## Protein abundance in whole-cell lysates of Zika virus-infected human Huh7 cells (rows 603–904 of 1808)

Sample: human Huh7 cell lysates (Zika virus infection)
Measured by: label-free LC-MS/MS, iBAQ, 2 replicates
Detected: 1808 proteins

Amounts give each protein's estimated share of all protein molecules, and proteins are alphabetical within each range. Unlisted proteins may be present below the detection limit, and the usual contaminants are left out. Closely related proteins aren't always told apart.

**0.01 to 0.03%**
A1CF, APOBEC1 complementation factor
ACADM/PIM1, Medium-chain specific acyl-CoA dehydrogenase, mitochondrial
ACLY, ATP-citrate synthase
ACP1, Low molecular weight phosphotyrosine protein phosphatase
ADD1, Alpha-adducin
ADH5, Alcohol dehydrogenase class-3
ADRM1, Proteasomal ubiquitin receptor ADRM1
AIFM1/CRYZL1, Apoptosis-inducing factor 1, mitochondrial
AIMP1, Aminoacyl tRNA synthase complex-interacting multifunctional protein 1
ALDH18A1, Delta-1-pyrroline-5-carboxylate synthase
ALDH3A2, Aldehyde dehydrogenase family 3 member A2
ANXA7, Annexin A7
APEH/ETFA, Acylamino-acid-releasing enzyme
API5, Apoptosis inhibitor 5
APRT, Adenine phosphoribosyltransferase
ARCN1, Coatomer subunit delta
ARF4, ADP-ribosylation factor 4
ARPC2, Actin-related protein 2/3 complex subunit 2
ARPC4, Actin-related protein 2/3 complex subunit 4
ARPC5, Actin-related protein 2/3 complex subunit 5
ATAD3A, ATPase family AAA domain-containing protein 3A
ATP2B1, Plasma membrane calcium-transporting ATPase 1
BLMH, Bleomycin hydrolase
BRIX1, Ribosome biogenesis protein BRX1 homolog
BTF3L4, Transcription factor BTF3 homolog 4
BUB3, Mitotic checkpoint protein BUB3
CAND1, Cullin-associated NEDD8-dissociated protein 1
CAPRIN1, Caprin-1
CBX5, Chromobox protein homolog 5
CCAR2, Cell cycle and apoptosis regulator protein 2
CCDC106/ACAT2, Coiled-coil domain-containing protein 106
CCDC47, PAT complex subunit CCDC47
CCS, Copper chaperone for superoxide dismutase
CD86/ECI1, T-lymphocyte activation antigen CD86
CELF1, CUGBP Elav-like family member 1
CENPV, Centromere protein V
CHCHD2/EYS, Coiled-coil-helix-coiled-coil-helix domain-containing protein 2
CHP1, Calcineurin B homologous protein 1
COPB2, Coatomer subunit beta'
COPG1, Coatomer subunit gamma-1
COPS3, COP9 signalosome complex subunit 3
COPS8, COP9 signalosome complex subunit 8
COPS9, COP9 signalosome complex subunit 9
CPNE1, Copine-1
CPNE3, Copine-3
CPSF6, Cleavage and polyadenylation specificity factor subunit 6
CRYZ, Quinone oxidoreductase
CSNK2A1/CSNK2A3, Casein kinase II subunit alpha
CSNK2B, Casein kinase II subunit beta
CTNNA1, Catenin alpha-1
CTNNB1, Catenin beta-1
CTNND1, Catenin delta-1
CTPS1, CTP synthase 1
DCTN2, Dynactin subunit 2
DDT/DDTL, D-dopachrome decarboxylase
DDX17, Probable ATP-dependent RNA helicase DDX17
DDX19A, ATP-dependent RNA helicase DDX19A
DDX5, Probable ATP-dependent RNA helicase DDX5
DHCR7, 7-dehydrocholesterol reductase
DNAJA2, DnaJ homolog subfamily A member 2
DNAJB1, DnaJ homolog subfamily B member 1
DNAJB11, DnaJ homolog subfamily B member 11
DRG1, Developmentally-regulated GTP-binding protein 1
DYNC1H1, Cytoplasmic dynein 1 heavy chain 1
DYNC1LI1, Cytoplasmic dynein 1 light intermediate chain 1
EDA2R, Tumor necrosis factor receptor superfamily member 27
EIF1B, Eukaryotic translation initiation factor 1b
EIF2S1, Eukaryotic translation initiation factor 2 subunit 1
EIF3A, Eukaryotic translation initiation factor 3 subunit A
EIF3E, Eukaryotic translation initiation factor 3 subunit E
EIF3G, Eukaryotic translation initiation factor 3 subunit G
EIF3L, Eukaryotic translation initiation factor 3 subunit L
EIF3M, Eukaryotic translation initiation factor 3 subunit M
EIF4A3, Eukaryotic initiation factor 4A-III
EIF4B, Eukaryotic translation initiation factor 4B
EIF4H, Eukaryotic translation initiation factor 4H
ELAVL1, ELAV-like protein 1
ELOVL1, Very long chain fatty acid elongase 1
EPHX1, Epoxide hydrolase 1
EPRS1, Bifunctional glutamate/proline--tRNA ligase
EPS8/TRAP1, Epidermal growth factor receptor kinase substrate 8
ERGIC1, Endoplasmic reticulum-Golgi intermediate compartment protein 1
ERLIN2, Erlin-2
ERP44, Endoplasmic reticulum resident protein 44
FAM3C, Protein FAM3C
FEN1, Flap endonuclease 1
FKBP4, Peptidyl-prolyl cis-trans isomerase FKBP4
FLI1, Friend leukemia integration 1 transcription factor
FSCN1, Fascin
FTH1, Ferritin heavy chain
GARS1, Glycine--tRNA ligase
GET3, ATPase GET3
GGCX, Vitamin K-dependent gamma-carboxylase
GLRA2, Glycine receptor subunit alpha-2
GLRX3, Glutaredoxin-3
GNS, N-acetylglucosamine-6-sulfatase
GORASP2, Golgi reassembly-stacking protein 2
GOT1/ZNF8, Aspartate aminotransferase, cytoplasmic
GSPT1/GSPT2, Eukaryotic peptide chain release factor GTP-binding subunit ERF3A
GSTM3, Glutathione S-transferase Mu 3
H1-2, Histone H1.2
H2AX/H2AC1/H2AC21, Histone H2AX
HADHB/MFAP4, Trifunctional enzyme subunit beta, mitochondrial
HAT1, Histone acetyltransferase type B catalytic subunit
HDLBP, Vigilin
HM13, Signal peptide peptidase
HNRNPR, Heterogeneous nuclear ribonucleoprotein R
HNRNPUL1, Heterogeneous nuclear ribonucleoprotein U-like protein 1
HNRNPUL2, Heterogeneous nuclear ribonucleoprotein U-like protein 2
HP1BP3, Heterochromatin protein 1-binding protein 3
IPO5, Importin-5
IQGAP1, Ras GTPase-activating-like protein IQGAP1
ITGB1, Integrin beta-1
ITPA, Inosine triphosphate pyrophosphatase
JPT2, Jupiter microtubule associated homolog 2
KTN1, Kinectin
LMAN1, Protein ERGIC-53
LRPAP1, Alpha-2-macroglobulin receptor-associated protein
LUC7L3, Luc7-like protein 3
MAT2A, S-adenosylmethionine synthase isoform type-2
MCM2, DNA replication licensing factor MCM2
MCM4, DNA replication licensing factor MCM4
MCM6, DNA replication licensing factor MCM6
MCM7, DNA replication licensing factor MCM7
MGST1, Microsomal glutathione S-transferase 1
MLEC, Malectin
MPDU1, Mannose-P-dolichol utilization defect 1 protein
MT-CO1, Cytochrome c oxidase subunit 1
MT1G, Metallothionein-1G
MTTP, Microsomal triglyceride transfer protein large subunit
MYH10, Myosin-10
MYO1B, Unconventional myosin-Ib
NAP1L4, Nucleosome assembly protein 1-like 4
NDUFA4, Cytochrome c oxidase subunit NDUFA4
NDUFA5, NADH dehydrogenase [ubiquinone] 1 alpha subcomplex subunit 5
NOP58, Nucleolar protein 58
NRAS/HRAS/KRAS, GTPase NRas
NUDT5, ADP-sugar pyrophosphatase
OLA1, Obg-like ATPase 1
OTUB1, Ubiquitin thioesterase OTUB1
PAFAH1B1, Platelet-activating factor acetylhydrolase IB subunit beta
PAIP1, Polyadenylate-binding protein-interacting protein 1
PAK2, Serine/threonine-protein kinase PAK 2
PAWR, PRKC apoptosis WT1 regulator protein
PCMT1, Protein-L-isoaspartate(D-aspartate) O-methyltransferase
PCYOX1, Prenylcysteine oxidase 1
PCYT1A, Choline-phosphate cytidylyltransferase A
PFAS, Phosphoribosylformylglycinamidine synthase
PFDN2, Prefoldin subunit 2
PGRMC2, Membrane-associated progesterone receptor component 2
PHF5A, PHD finger-like domain-containing protein 5A
PIR, Pirin
PLD3, 5'-3' exonuclease PLD3
PLEC, Plectin
PLS3, Plastin-3
POR, NADPH--cytochrome P450 reductase
PPP2R2A, Serine/threonine-protein phosphatase 2A 55 kDa regulatory subunit B alpha isoform
PPT1, Palmitoyl-protein thioesterase 1
PQBP1, Polyglutamine-binding protein 1
PRKAR2A, cAMP-dependent protein kinase type II-alpha regulatory subunit
PSAP, Prosaposin
PSMC5, 26S proteasome regulatory subunit 8
PSMD11, 26S proteasome non-ATPase regulatory subunit 11
PSMD13, 26S proteasome non-ATPase regulatory subunit 13
PSMD4, 26S proteasome non-ATPase regulatory subunit 4
PSME1, Proteasome activator complex subunit 1
PSMF1, Proteasome inhibitor PI31 subunit
PSPC1, Paraspeckle component 1
PSPH, Phosphoserine phosphatase
PTGR1, Prostaglandin reductase 1
QARS1, Glutamine--tRNA ligase
RAB14, Ras-related protein Rab-14
RAB1A, Ras-related protein Rab-1A
RBM39, RNA-binding protein 39
RDH11, Retinol dehydrogenase 11
RDX, Radixin
RFC3, Replication factor C subunit 3
RGR/BPY2, RPE-retinal G protein-coupled receptor
RPL35A, Large ribosomal subunit protein eL33
RPS6KA3, Ribosomal protein S6 kinase alpha-3
RSL1D1, Ribosomal L1 domain-containing protein 1
RUVBL2, RuvB-like 2
SAFB, Scaffold attachment factor B1
SCAMP3, Secretory carrier-associated membrane protein 3
SCCPDH, Saccharopine dehydrogenase-like oxidoreductase
SELENOI, Ethanolaminephosphotransferase 1
SEPTIN11, Septin-11
SEPTIN7, Septin-7
SF3B1, Splicing factor 3B subunit 1
SF3B6, Splicing factor 3B subunit 6
SFXN1, Sideroflexin-1
SGTA, Small glutamine-rich tetratricopeptide repeat-containing protein alpha
SLC25A13, Electrogenic aspartate/glutamate antiporter SLC25A13, mitochondrial
SLC25A20, Mitochondrial carnitine/acylcarnitine carrier protein
SLC39A14, Metal cation symporter ZIP14
SNAP23, Synaptosomal-associated protein 23
SNRPB2, U2 small nuclear ribonucleoprotein B''
SPCS2, Signal peptidase complex subunit 2
SPP1, Osteopontin
SRPRA, Signal recognition particle receptor subunit alpha
SRSF10, Serine/arginine-rich splicing factor 10
SSRP1, FACT complex subunit SSRP1
STOM, Stomatin
STT3A, Dolichyl-diphosphooligosaccharide--protein glycosyltransferase subunit STT3A
STT3B, Dolichyl-diphosphooligosaccharide--protein glycosyltransferase subunit STT3B
SUGT1, Protein SGT1 homolog
SUMF1, Formylglycine-generating enzyme
SUPT16H, FACT complex subunit SPT16
TFG, Protein TFG
THOC5, THO complex subunit 5
TICAM2/TMED7, TIR domain-containing adapter molecule 2
TMED2, Transmembrane emp24 domain-containing protein 2
TMED5, Transmembrane emp24 domain-containing protein 5
TMEM256, Transmembrane protein 256
TMEM43, Transmembrane protein 43
TMSB10, Thymosin beta-10
TOMM70, Mitochondrial import receptor subunit TOM70
TPD52L2, Tumor protein D54
TWF1, Twinfilin-1
TXNDC12, Thioredoxin domain-containing protein 12
UBAP2L, Ubiquitin-associated protein 2-like
UBE2D2/UBE2D3, Ubiquitin-conjugating enzyme E2 D2
UBE2V1, Ubiquitin-conjugating enzyme E2 variant 1
UBXN1, UBX domain-containing protein 1
UGGT1, UDP-glucose:glycoprotein glucosyltransferase 1
UGP2, UTP--glucose-1-phosphate uridylyltransferase
UGT2B10/ATP5F1C, UDP-glucuronosyltransferase 2B10
USP5, Ubiquitin carboxyl-terminal hydrolase 5
VAMP8, Vesicle-associated membrane protein 8
VARS1, Valine--tRNA ligase
VASP, Vasodilator-stimulated phosphoprotein
WDR77, Methylosome protein WDR77
XRN2, 5'-3' exoribonuclease 2
ZC3HAV1, Zinc finger CCCH-type antiviral protein 1
ZC3HAV1L, Zinc finger CCCH-type antiviral protein 1-like

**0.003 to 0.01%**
ABHD12, Lysophosphatidylserine lipase ABHD12
ACOT7, Cytosolic acyl coenzyme A thioester hydrolase
ACTN1, Alpha-actinin-1
ACTR1A, Alpha-centractin
AHSA1, Activator of 90 kDa heat shock protein ATPase homolog 1
ALCAM, CD166 antigen
APOE, Apolipoprotein E
ARF6, ADP-ribosylation factor 6
ATP1B3, Sodium/potassium-transporting ATPase subunit beta-3
CAPNS1, Calpain small subunit 1
CDH2, Cadherin-2
CERS2, Ceramide synthase 2
CHCHD3, MICOS complex subunit MIC19
CHTOP, Chromatin target of PRMT1 protein
COPA, Coatomer subunit alpha
CPSF7, Cleavage and polyadenylation specificity factor subunit 7
DDB1, DNA damage-binding protein 1
DECR1/CYP2A13, 2,4-dienoyl-CoA reductase [(3E)-enoyl-CoA-producing], mitochondrial
EIF3K, Eukaryotic translation initiation factor 3 subunit K
EPCAM, Epithelial cell adhesion molecule
FARSB, Phenylalanine--tRNA ligase beta subunit
GABRA1/DARS1, Gamma-aminobutyric acid receptor subunit alpha-1
GGH, Gamma-glutamyl hydrolase
GNAS, Guanine nucleotide-binding protein G(s) subunit alpha isoforms short
GSTK1, Glutathione S-transferase kappa 1
HERPUD2, Homocysteine-responsive endoplasmic reticulum-resident ubiquitin-like domain member 2 protein
HMGA1, High mobility group protein HMG-I/HMG-Y
IKBIP, Inhibitor of nuclear factor kappa-B kinase-interacting protein
IL18, Interleukin-18
IMMT, MICOS complex subunit MIC60
JAM3, Junctional adhesion molecule C
JPT1, Jupiter microtubule associated homolog 1
JUP, Junction plakoglobin
LIFR, Leukemia inhibitory factor receptor
LSS, Lanosterol synthase
MAGOH/MAGOHB, Protein mago nashi homolog
MAP4, Microtubule-associated protein 4
MCM3, DNA replication licensing factor MCM3
MSMO1, Methylsterol monooxygenase 1
NOP56, Nucleolar protein 56
NPM3, Nucleoplasmin-3
NUP62, Nuclear pore glycoprotein p62
NUP98, Nuclear pore complex protein Nup98-Nup96
PABPN1/BCL2L2, Polyadenylate-binding protein 2
PDCD5, Programmed cell death protein 5
PSMD1, 26S proteasome non-ATPase regulatory subunit 1
PSMD7, 26S proteasome non-ATPase regulatory subunit 7
PSME3, Proteasome activator complex subunit 3
PYCR1/DCTD, Pyrroline-5-carboxylate reductase 1, mitochondrial
RAB21, Ras-related protein Rab-21
RBM4/RBM4B, RNA-binding protein 4
RNPS1, RNA-binding protein with serine-rich domain 1
RPA2, Replication protein A 32 kDa subunit
RRP1/MARS1, Ribosomal RNA processing protein 1 homolog A
RTCB, RNA-splicing ligase RtcB homolog
RTRAF, RNA transcription, translation and transport factor protein
SF3A1, Splicing factor 3A subunit 1
SF3B4, Splicing factor 3B subunit 4
SIGMAR1, Sigma non-opioid intracellular receptor 1
SKIC8, Superkiller complex protein 8
SYAP1, Synapse-associated protein 1
TM9SF3, Transmembrane 9 superfamily member 3
TOP1, DNA topoisomerase 1
TRA2A, Transformer-2 protein homolog alpha
UBE2K, Ubiquitin-conjugating enzyme E2 K
UROD, Uroporphyrinogen decarboxylase
ZNF326, DBIRD complex subunit ZNF326